# Starch-binding domain-containing protein 1 (STBD1), Homo sapiens (entries 1 to 226 of 453)

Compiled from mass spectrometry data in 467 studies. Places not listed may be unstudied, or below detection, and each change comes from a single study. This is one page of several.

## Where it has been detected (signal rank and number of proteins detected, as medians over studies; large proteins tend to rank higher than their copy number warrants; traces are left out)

• liver spheroids: #420 of 3700 (2 studies, 340 to 490)
• hepatocyte spheroids: #410 of 3200 (3 studies, 340 to 770)
• type 2 skeletal muscle fibers: #320 of 1900 (1 study)
• skeletal muscle fibers: #390 of 2200 (7 studies, 320 to 790)
• soleus muscle: #590 of 4700 (2 studies, 380 to 800)
• hepatocytes: #540 of 3500 (7 studies, 370 to 670)
• skeletal muscle: #430 of 2100 (17 studies, middle half 380 to 640)
• liver microtissues: #380 of 1300 (1 study)
• intestinal organoid monolayers (Homo sapiens with microbial community): #860 of 6300 (1 study)
• metastatic pancreatic ductal adenocarcinoma tumor: #920 of 7000 (1 study)
• hepatocyte-like cells: #640 of 3300 (1 study)
• interventricular septum: #830 of 5400 (1 study)
• type 1 skeletal muscle fibers: #490 of 1900 (1 study)
• DKFZ-BT66 cells: #900 of 5700 (1 study)
• induced hepatocytes: #930 of 5900 (1 study)
• heart: #730 of 3500 (4 studies, 540 to 850)
• heart left ventricle: #930 of 5500 (3 studies, 920 to 1200)
• liver: #870 of 4700 (20 studies, middle half 700 to 1300)
• blood neutrophils: #790 of 3800 (9 studies, middle half 700 to 1300)
• liver metastasis: #1100 of 7000 (1 study)
• colon goblet cells: #1100 of 6800 (1 study)
• primary hepatocytes: #970 of 4900 (3 studies, 710 to 1100)
• cultured adipocytes: #1100 of 6000 (1 study)
• left ventricle: #1000 of 5000 (5 studies, 830 to 1300)
• OPM-2 cells: #1400 of 8100 (1 study)
• LNCaP AI cells: #1300 of 6700 (1 study)
• left atrium: #1200 of 5300 (1 study)
• subcutaneous adipose tissue: #1000 of 3900 (3 studies, 840 to 2700)
• muscle-tendon tissue: #920 of 3000 (1 study)
• NCI-H929 cells: #1600 of 8500 (1 study)
• MelJuSo cells: #1500 of 6700 (1 study)
• adipocytes: #1200 of 3700 (2 studies, 940 to 1400)
• blastocyst: #1500 of 5800 (1 study)
• right atrium: #1500 of 5200 (2 studies, 1200 to 1800)
• myocardium: #1100 of 2800 (1 study)
• Huh7 cells (Homo sapiens with Severe acute respiratory syndrome coronavirus 2): #1800 of 7600 (1 study)
• valve interstitial cells: #1800 of 7600 (1 study)
• foreskin fibroblasts: #1500 of 4900 (2 studies, 1300 to 1600)
• Huh7 cells (Homo sapiens with SARS coronavirus): #1800 of 6500 (1 study)
• right atrial appendage: #1400 of 3900 (1 study)
• left ventricle myocardium: #1200 of 2700 (2 studies, 830 to 1500)
• pancreatic cancer cells: #1500 of 4000 (1 study)
• right ventricle myocardium: #1200 of 2600 (1 study)
• sputum: #1200 of 2600 (1 study)
• pancreatic neuroendocrine neoplasm: #2000 of 7000 (1 study)
• RCC4 cells: #1900 of 6300 (1 study)
• midbrain organoids: #1900 of 6300 (1 study)
• KMS-34 cells: #1600 of 4700 (1 study)
• Huh7 cells (Homo sapiens with Poliovirus): #1000 of 1800 (1 study)
• prostate tumor orthograft (Homo sapiens with Mus musculus): #1300 of 3000 (1 study)
• articular chondrocytes: #2100 of 7200 (1 study)
• KBM-7 cells: #2200 of 7500 (1 study)
• astrocytes: #1900 of 5600 (1 study)
• mammary xenograft tumor (Homo sapiens with Mus musculus): #2300 of 8100 (1 study)
• Huh7 cells (Homo sapiens with Dengue virus): #1100 of 1800 (1 study)
• ARPE-19 cells: #2400 of 8300 (1 study)
• fibroblasts (Homo sapiens with Murine respirovirus): #2200 of 7300 (1 study)
• left atrial appendage: #1200 of 2200 (1 study)
• Huh7 cells (Homo sapiens with Zika virus): #1100 of 1800 (1 study)
• fibroblasts (Homo sapiens with Human betaherpesvirus 5): #2200 of 6900 (1 study)
• iPSC-derived cardiomyocytes: #2100 of 6000 (5 studies, 1200 to 3300)
• cardiac organoids: #1900 of 5200 (2 studies, 1600 to 2300)
• pancreatic islets: #2000 of 5200 (2 studies, 1900 to 2100)
• visceral adipose tissue: #1300 of 2300 (1 study)
• neutrophils: #1500 of 2900 (5 studies, 490 to 1800)
• brainstem: #1700 of 4000 (1 study)
• fibroblasts: #2300 of 6800 (3 studies, 2000 to 2300)
• MRC-5 cells (Homo sapiens with Simian adenovirus Y25 with Severe acute respiratory syndrome coronavirus 2): #2100 of 5900 (1 study)
• jejunal enterocytes: #2200 of 6200 (1 study)
• HepaRG cells: #1300 of 2200 (3 studies, 1300 to 1400)
• Huh7 cells (Homo sapiens with MERS coronavirus): #2300 of 6900 (1 study)
• MRC-5 cells: #2200 of 5900 (1 study)
• hepatic progenitor cells: #1600 of 3400 (1 study)
• N/TERT-1 keratinocytes: #2400 of 6900 (1 study)
• 22Rv1 cells: #2300 of 6000 (5 studies, 1800 to 4600)
• astrocytes (Homo sapiens with Severe acute respiratory syndrome coronavirus 2): #2200 of 5600 (1 study)
• astrocytes (Homo sapiens with Human immunodeficiency virus 1 with Severe acute respiratory syndrome coronavirus 2): #2200 of 5600 (1 study)
• NCI-H292 cells: #2300 of 6000 (1 study)
• glioblastoma primary cells: #1700 of 3200 (1 study)
• kidney tubular epithelial cells: #2900 of 9200 (1 study)
• breast: #2500 of 6600 (2 studies, 1100 to 3800)
• A-498 cells: #2600 of 7400 (1 study)
• lung: #2900 of 8800 (3 studies, 2800 to 4000)
• transplanted colon organoids: #2600 of 6700 (1 study)
• GSC456 glioblastoma stem cells: #2600 of 7000 (1 study)
• brown adipocytes: #1800 of 3100 (1 study)
• pericytes: #2600 of 6500 (1 study)
• Caco-2 cells: #2600 of 6800 (3 studies, 2300 to 4700)
• Huh7 cells: #2700 of 7300 (10 studies, middle half 1900 to 3000)
• monocyte-derived macrophages: #2500 of 5800 (3 studies, 1900 to 3500)
• thoracic aorta: #2700 of 6800 (1 study)
• hepatic stellate cells: #2600 of 6400 (1 study)
• low-grade serous ovarian cancer cells: #1900 of 3400 (1 study)
• HFF-1 cells (Homo sapiens with Human betaherpesvirus 5): #2400 of 5100 (1 study)
• intestinal epithelial cell monolayers: #2500 of 5500 (1 study)
• bile duct: #2300 of 4600 (1 study)
• colorectal adenoma: #2700 of 6300 (2 studies, 1400 to 3900)
• pericytes (Homo sapiens with Human immunodeficiency virus 1 with Severe acute respiratory syndrome coronavirus 2): #2700 of 6500 (1 study)
• pericytes (Homo sapiens with Severe acute respiratory syndrome coronavirus 2): #2800 of 6500 (1 study)
• proximal tubular epithelial cells: #2800 of 6400 (1 study)
• A549 cells (Homo sapiens with Influenza A virus): #3300 of 8800 (2 studies, 2300 to 4200)
• pleura: #2600 of 5500 (1 study)
• HCCLM3 cells: #2700 of 5800 (1 study)
• colorectal tumor: #3500 of 10000 (1 study)
• Huh1 cells: #2700 of 5900 (2 studies, 2100 to 3300)
• bronchial epithelial cells (Homo sapiens with Severe acute respiratory syndrome-related coronavirus): #2600 of 5400 (1 study)
• MDA-MB-468 cells: #3700 of 11000 (1 study)
• granulosa cells: #2600 of 5200 (2 studies, 2500 to 2600)
• H441 cells: #3100 of 7600 (3 studies, 830 to 3300)
• LS180 cells: #3700 of 11000 (1 study)
• bronchial epithelial cells (Homo sapiens with Severe acute respiratory syndrome coronavirus 2): #2600 of 5400 (1 study)
• mesangial cells: #3000 of 6800 (1 study)
• MCF7 and T47D cells: #3100 of 7400 (1 study)
• low-density neutrophils: #2000 of 3100 (1 study)
• 293T cells (Homo sapiens with Severe acute respiratory syndrome coronavirus 2): #3100 of 7600 (1 study)
• prostate cancer organoids: #3000 of 7100 (1 study)
• DKFZ-BT40 cells: #2700 of 5600 (1 study)
• 293T cells: #3200 of 7600 (1 study)
• iPSC-derived cardioids: #2500 of 4600 (1 study)
• Caco-2 cells (Homo sapiens with Severe acute respiratory syndrome coronavirus 2): #3000 of 6300 (2 studies, 1400 to 4500)
• LX-2 cells: #3200 of 7300 (2 studies, 2800 to 3600)
• urinary bladder: #2500 of 4600 (1 study)
• bronchial epithelial cells: #2800 of 5500 (1 study)
• MM.1S cells: #3000 of 6100 (6 studies, 2300 to 3300)
• HFF-1 cells: #3200 of 7200 (2 studies, 2700 to 3700)
• BT-20 cells: #3400 of 8100 (1 study)
• BT-474 cells: #3400 of 8000 (2 studies, 2200 to 4600)
• HFFF2 cells (Homo sapiens with Human betaherpesvirus 5): #3200 of 6800 (1 study)
• skin fibroblasts: #2800 of 5100 (4 studies, 2200 to 3600)
• cancer-associated fibroblasts: #3100 of 6400 (1 study)
• PEO1 cells: #3100 of 6300 (1 study)
• NB4 cells: #2400 of 3800 (1 study)
• Hep3B2.1-7 cells: #3200 of 6600 (1 study)
• LNCaP cells: #3200 of 6500 (4 studies, 2600 to 3800)
• THP-1 cells: #2900 of 5500 (4 studies, 2000 to 3600)
• HL-60 cells: #2400 of 3800 (1 study)
• microglia: #3400 of 7200 (1 study)
• lung adenocarcinoma cells: #3300 of 7100 (2 studies, 3100 to 3500)
• aortic valve: #2400 of 3800 (1 study)
• breast tumor: #3000 of 5700 (2 studies, 1500 to 4500)
• MDA-MB-231 cells: #3200 of 6500 (10 studies, middle half 2700 to 4200)
• Tig120 fibroblasts: #2400 of 3500 (1 study)
• aortic smooth muscle cells: #2900 of 5300 (1 study)
• colon: #3100 of 5800 (2 studies, 2700 to 3400)
• iPSC-derived astrocytes: #3300 of 6800 (4 studies, 2700 to 4600)
• Hs 578T cells: #3000 of 5600 (2 studies, 2400 to 3700)
• gingival fibroblasts (Homo sapiens with Human alphaherpesvirus 1): #2900 of 5200 (1 study)
• THP-1 macrophages (Homo sapiens with Vaccinia virus): #3400 of 7200 (1 study)
• LS174T cells: #3100 of 6000 (1 study)
• OV231 cells: #3400 of 7200 (1 study)
• nasal epithelium ALI culture (Homo sapiens with Severe acute respiratory syndrome coronavirus 2): #2700 of 4300 (1 study)
• D283 Med cells: #4000 of 9600 (1 study)
• rectal cancer: #2600 of 4000 (1 study)
• colon organoids: #3500 of 7500 (1 study)
• OV81.2 cells: #3500 of 7200 (1 study)
• nasal epithelium ALI culture: #2700 of 4300 (1 study)
• OVCAR-3 cells: #3900 of 8700 (2 studies, 3700 to 4000)
• HepAD38 cells: #2800 of 4400 (1 study)
• dermal fibroblasts: #3200 of 5900 (5 studies, 980 to 4500)
• glioblastoma cells: #3600 of 7200 (3 studies, 3400 to 4700)
• placenta barrier model: #3500 of 7000 (1 study)
• NCI-H1975 cells: #3700 of 7900 (1 study)
• Calu-3 cells: #3600 of 7400 (2 studies, 3300 to 3900)
• jejunal enteroids: #3500 of 6700 (1 study)
• A549 cells: #3800 of 8100 (7 studies, 1500 to 5600)
• germinal vesicle oocytes: #3300 of 6000 (1 study)
• SH-SY5Y cells: #3700 of 7500 (11 studies, middle half 3300 to 4900)
• mesenchymal stem cells: #3600 of 7200 (2 studies, 2800 to 4500)
• HFFF-TERT fibroblasts (Homo sapiens with Human betaherpesvirus 5): #3800 of 7800 (1 study)
• NCI-H660 cells: #4200 of 9500 (1 study)
• PANC-1 cells: #3700 of 7200 (4 studies, 2100 to 4100)
• SK-MEL-2 cells: #3500 of 6600 (1 study)
• cultured cancer cells: #4000 of 8300 (1 study)
• Calu-3 cells (Homo sapiens with Severe acute respiratory syndrome coronavirus 2): #3800 of 7500 (2 studies, 3300 to 4300)
• lentoid bodies: #4100 of 8700 (1 study)
• cardiac fibroblasts: #2700 of 3900 (1 study)
• HFFF2 cells: #3600 of 6700 (1 study)
• HepG2 cells: #3800 of 7500 (12 studies, middle half 2700 to 4700)
• 2-cell embryo: #3500 of 6100 (1 study)
• HCT116 cells: #3900 of 7800 (9 studies, middle half 3200 to 4300)
• DLD-1 cells: #3600 of 6600 (5 studies, 2500 to 4600)
• bone marrow plasma cells: #3400 of 5900 (1 study)
• exocrine pancreas: #3400 of 5800 (2 studies, 3200 to 3600)
• 1BR3-hTERT cells: #3800 of 7400 (1 study)
• EBC-1 cells: #3800 of 7100 (1 study)
• colorectal cancer organoids: #3600 of 6400 (1 study)
• occipital artery: #2900 of 4200 (1 study)
• vertebra bone marrow: #3300 of 5400 (1 study)
• THP-1 macrophages: #3400 of 5600 (3 studies, 2900 to 3700)
• cultured breast cell line: #3800 of 6900 (1 study)
• BT-549 cells: #3800 of 7200 (2 studies, 3000 to 4700)
• GAMG cells: #3800 of 7000 (2 studies, 2900 to 4600)
• SNU-C5 cells (Homo sapiens with Escherichia coli): #4300 of 9100 (1 study)
• jejunal mucosa: #3600 of 6400 (1 study)
• PC-3 cells: #3700 of 6600 (6 studies, 2200 to 5100)
• enteroids: #3600 of 6300 (1 study)
• RKO cells: #3700 of 6500 (2 studies)
• ERα-CALUX cells: #3200 of 4700 (1 study)
• LS1034 cells: #4100 of 7900 (1 study)
• kidney: #3700 of 6400 (1 study)
• LP-1 cells: #4200 of 8100 (1 study)
• OECM-1 cells: #3800 of 6700 (1 study)
• OVCAR-8 cells: #3700 of 6300 (2 studies, 3500 to 3900)
• VCaP cells: #3900 of 7100 (1 study)
• KM12 cells: #3500 of 5500 (2 studies, 2300 to 4600)
• SNU-C5 cells: #4200 of 8000 (1 study)
• LPS141 cells: #3800 of 6600 (1 study)
• JJN-3 cells: #4300 of 8400 (1 study)
• prostate cancer cells: #4700 of 9600 (1 study)
• AML cells: #3600 of 5700 (1 study)
• SW480 cells: #4100 of 7500 (2 studies, 3900 to 4300)
• ovarian clear cell carcinoma cells: #3700 of 6100 (1 study)
• HPAF-II cells: #3300 of 4900 (1 study)
• SK-MEL-28 cells: #5000 of 11000 (1 study)
• MCF7 cells: #4100 of 7300 (8 studies, middle half 3800 to 4300)
• NCI-H1568 cells: #4100 of 7200 (1 study)
• SU.86.86 cells: #4300 of 7900 (1 study)
• MOLM-13 cells: #3900 of 6600 (2 studies, 2500 to 5300)
• choroid plexus organoids: #3900 of 6300 (1 study)
• pancreas: #3900 of 6200 (1 study)
• HT-29 cells: #4800 of 9400 (2 studies, 4400 to 5100)
• embryoid bodies: #4200 of 7200 (1 study)
• sperm: #3500 of 5000 (1 study)
• HMC3 cells: #4500 of 8100 (2 studies, 4100 to 4800)
• pelvis: #3700 of 5400 (1 study)
• SW1990 cells: #4200 of 7000 (1 study)